Title: Proteins in ultrasound-pretreated gelatin extracted from Nile tilapia (Oreochromis niloticus) scales (1 to 152 of 305)

Nile tilapia scales from a processing plant were soaked in dilute sodium hydroxide to strip non-collagenous matter, which makes the product a type B gelatin. They were then sonicated in a 40 kHz ultrasonic bath before hot-water extraction at 60 °C, and the extract was centrifuged, concentrated and freeze-dried. Gelatin is collagen denatured by heat, and ultrasound cavitation is used to loosen the tissue and release more of it. The extract was not purified any further, so other proteins from the scale and its covering tissue are carried along.

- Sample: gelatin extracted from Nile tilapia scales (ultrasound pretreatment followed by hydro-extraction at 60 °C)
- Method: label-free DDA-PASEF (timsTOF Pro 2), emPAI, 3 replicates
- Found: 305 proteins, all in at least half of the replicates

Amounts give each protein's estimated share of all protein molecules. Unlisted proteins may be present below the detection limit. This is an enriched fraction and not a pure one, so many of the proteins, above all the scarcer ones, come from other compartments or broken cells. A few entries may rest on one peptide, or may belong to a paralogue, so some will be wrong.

gene	name	abundance (%)	seen in
HBE1	Hemoglobin subunit epsilon 1	2.8	3/3
KRT19	Si:ch211-156l18.7	2.2	3/3
A0A669DI44	VWFA domain-containing protein	2.1	3/3
LOC100692901	Keratin 5	2.1	3/3
LOC100711368	IF rod domain-containing protein	2	3/3
LOC109201896	Hemoglobin subunit alpha-B	1.8	3/3
LOC100704245	Beta-actin	1.8	3/3
actb2	Actin, beta 2	1.6	3/3
LOC100697815	Keratin 15	1.6	3/3
A0A669B3T1	VWFA domain-containing protein	1.6	3/3
LOC100708634	Apolipoprotein A-Ib	1.5	3/3
krt18a	Keratin 18a, tandem duplicate 1	1.5	3/3
LOC100691748	Keratin 97	1.4	3/3
fgg	Fibrinogen gamma chain	1.4	3/3
LOC100696071	Keratin 18b	1.3	3/3
LOC100711401	Uncharacterized LOC100711401	1.2	3/3
krt8	Keratin 8	1.2	3/3
LOC100696821	Ictacalcin	1.2	3/3
cfl1l	Cofilin 1 (non-muscle), like	1.1	3/3
A0A669ESI8	Histone H2A	1.1	3/3
dcn	Decorin	1.1	3/3
P62796	Histone H4	1.1	3/3
A0A669BWH7	Histone H2A	1	3/3
LOC100702519	Keratin, type II cytoskeletal 8	0.99	3/3
anxa5b	Annexin	0.96	3/3
tpm4a	Tropomyosin 4a	0.95	3/3
si	Protein S100-A16	0.95	3/3
LOC100690837	Thioredoxin	0.91	3/3
LOC100703626	Tropomyosin 4b	0.85	3/3
anxa1a	Annexin	0.8	3/3
AHNAK	AHNAK nucleoprotein	0.8	3/3
fgb	Fibrinogen beta chain	0.76	3/3
COL14A1	Collagen type XIV alpha 1 chain	0.72	3/3
UBB	Ubiquitin B	0.71	3/3
lgals3b	Galectin	0.67	3/3
COL1A2	Collagen type I alpha 2	0.66	3/3
COL6A3	Collagen type VI alpha 3 chain	0.65	3/3
LUM	Lumican	0.64	3/3
ogna	Mimecan	0.62	3/3
LOC100706723	Alpha-1-antitrypsin homolog	0.6	3/3
tagln	Transgelin	0.6	3/3
rplp1	Ribosomal protein lateral stalk subunit P1	0.6	3/3
s100a10b	Protein S100	0.58	3/3
LOC100534411	Actin, alpha cardiac	0.57	3/3
H2AZ1	Histone H2A	0.56	3/3
s100v2	S100/CaBP-9k-type calcium binding subdomain domain-containing protein	0.54	3/3
LOC100700974	Complement C3	0.53	3/3
LOC100689836	14-3-3 protein beta/alpha-A	0.52	3/3
ywhaba	Tyrosine 3-monooxygenase/tryptophan 5-monooxygenase activation protein, beta polypeptide a	0.52	3/3
banf1	BAF nuclear assembly factor 1	0.51	3/3
lmna	Lamin A	0.51	3/3
COL1A3	Collagen type I alpha 3	0.51	3/3
LOC100709974	ATP synthase subunit alpha	0.51	3/3
LOC100691663	Tyrosine 3-monooxygenase/tryptophan 5-monooxygenase activation protein, beta polypeptide like	0.51	3/3
wu	Desmoplakin b	0.5	3/3
COL1A1	Collagen type I alpha 1	0.5	3/3
b2m	Beta-2-microglobulin	0.5	3/3
tbtbp	Putative TBT binding protein	0.49	3/3
prdx1	thioredoxin-dependent peroxiredoxin	0.48	3/3
A0A669DPZ3	Ig-like domain-containing protein	0.48	3/3
nme7	NME/NM23 family member 7	0.46	3/3
prdx2	Peroxiredoxin-1	0.45	3/3
postnb	Periostin, osteoblast specific factor b	0.43	3/3
LOC109194398	Tubulin alpha chain	0.42	3/3
LOC109197651	Tubulin alpha chain	0.42	3/3
FLNA	Filamin A	0.41	3/3
tubb4bl	Tubulin beta chain	0.4	3/3
LOC100697934	Keratin, type 1, gene 19d	0.4	3/3
sod1	Superoxide dismutase	0.4	3/3
TPM1	Tropomyosin 1	0.4	3/3
bgnb	Biglycan	0.4	3/3
capns1a	EF-hand domain-containing protein	0.4	3/3
rps28	Small ribosomal subunit protein eS28	0.38	3/3
A0A669BPM8	Ig-like domain-containing protein	0.38	3/3
CAPNS1	Calpain small subunit 1	0.38	3/3
p4hb	Protein disulfide-isomerase	0.37	3/3
EF	Elongation factor 1-alpha	0.36	3/3
S100P	Protein S100	0.36	3/3
ppiaa	Peptidyl-prolyl cis-trans isomerase	0.35	3/3
hpxa	Hemopexin a	0.34	3/3
LOC106097915	Transferrin-a	0.33	3/3
apoa2	Apolipoprotein A-II	0.33	3/3
MYH9	Myosin-9	0.33	3/3
tgfbi	Transforming growth factor, beta-induced	0.33	3/3
A0A0E3JRK1	Serotransferrin	0.32	3/3
ptgdsl1	Zgc:153704	0.32	3/3
COL12A1	Collagen type XII alpha 1 chain	0.32	3/3
I3J0Z3	Uncharacterized protein	0.32	3/3
scinla	Scinderin like a	0.32	3/3
sub1b	Activated RNA polymerase II transcriptional coactivator p15	0.32	3/3
col6a1	Collagen, type VI, alpha 1	0.31	3/3
LOC100700668	Tyrosine 3-monooxygenase/tryptophan 5-monooxygenase activation protein, theta polypeptide b	0.31	3/3
LOC100691737	C-type lectin domain containing 1	0.31	3/3
LOC100705231	ATP synthase subunit beta	0.3	2/3
LOX	Lysyl oxidase homolog	0.3	3/3
anxa2a	Annexin	0.3	3/3
LOC100705576	Bryoporin-like	0.29	3/3
pdia3	Protein disulfide-isomerase	0.29	3/3
fn1b	Fibronectin	0.28	3/3
aldocb	Fructose-bisphosphate aldolase	0.28	3/3
rplp0	60S acidic ribosomal protein P0	0.28	3/3
mif	Macrophage migration inhibitory factor	0.28	3/3
scinlb	Scinderin like b	0.28	3/3
LOC100710156	Tyrosine 3-monooxygenase/tryptophan 5-monooxygenase activation protein, beta polypeptide a	0.28	2/3
LOC100712415	Tubulin/FtsZ GTPase domain-containing protein	0.27	3/3
OTOR	Otoraplin	0.27	3/3
msmbl	Beta-microseminoprotein	0.27	3/3
rplp2l	Large ribosomal subunit protein P2	0.26	3/3
s100u	S100 calcium binding protein U	0.25	3/3
prelp	Proline/arginine-rich end leucine-rich repeat protein	0.24	3/3
LOC109197031	Inosine-uridine preferring nucleoside hydrolase	0.24	3/3
I3IXR2	Ig-like domain-containing protein	0.24	3/3
mylpfb	Myosin light chain, phosphorylatable, fast skeletal muscle b	0.24	3/3
LOC100692186	Complement component c3a, duplicate 5	0.24	2/3
LOC100702414	Tubulin beta chain	0.23	2/3
rplp2	Large ribosomal subunit protein P2	0.23	3/3
rps8a	40S ribosomal protein S8	0.22	3/3
PLS3	Plastin-3	0.22	3/3
cirbpa	Cold inducible RNA binding protein a	0.22	3/3
rps19	Small ribosomal subunit protein eS19	0.22	3/3
zgc:153867	EF-hand domain-containing protein	0.22	3/3
MDH2	Malate dehydrogenase	0.22	3/3
cst3	Cystatin C (amyloid angiopathy and cerebral hemorrhage)	0.21	3/3
LDHB	L-lactate dehydrogenase	0.21	3/3
eno3	Beta-enolase	0.21	3/3
LOC109200872	Cystatin-B	0.21	2/3
ppp1cab	Serine/threonine-protein phosphatase	0.21	3/3
LOC100712464	Tryptase-2	0.2	3/3
COL6A6	Collagen type VI alpha 6 chain	0.2	3/3
anxa4	Annexin	0.2	3/3
EPPK1	Epiplakin 1	0.19	3/3
LOC100706186	Calpain 1, (mu/I) large subunit b	0.19	3/3
LOC109194353	Cystatin domain-containing protein	0.19	3/3
ckap4	Cytoskeleton-associated protein 4	0.19	3/3
A0A669DER9	Si:ch211-103n10.5	0.19	3/3
calm3a	EF-hand domain-containing protein	0.19	3/3
LOC102080862	Carcinoembryonic antigen-related cell adhesion molecule 5	0.19	3/3
HSPA8	Heat shock protein family A (Hsp70) member 8	0.19	3/3
itih2	Inter-alpha-trypsin inhibitor heavy chain 2	0.18	3/3
apnl	DELTA-sagatoxin-Srs1a	0.18	3/3
col10a1b	Collagen, type X, alpha 1b	0.18	3/3
LOC100698794	Transgelin	0.18	3/3
PFN2	Profilin	0.18	3/3
LOC100707505	Parvalbumin	0.18	3/3
rpl21	60S ribosomal protein L21	0.18	3/3
pfn1	Profilin	0.18	3/3
efhd2	EF-hand domain family, member D2	0.18	3/3
prdx4	thioredoxin-dependent peroxiredoxin	0.18	2/3
actn1	Actinin, alpha 1	0.17	3/3
serpinh1b	Serpin H1	0.17	3/3
ognb	Mimecan	0.17	3/3
rpl11	Large ribosomal subunit protein uL5	0.17	3/3

The highest-ranked proteins are hemoglobins, epidermal keratins, actin, histones and fibrinogen, which reflects blood and epidermal cells on the scales rather than collagen. Collagens I, VI and XIV are present, together with the collagen-binding proteoglycans decorin, lumican and mimecan. The abundance index is based on the ratio of identified to theoretically observable peptides per protein, and collagen's many hydroxylated peptides are hard to match, so collagen is probably underrepresented compared with its real share of the gelatin.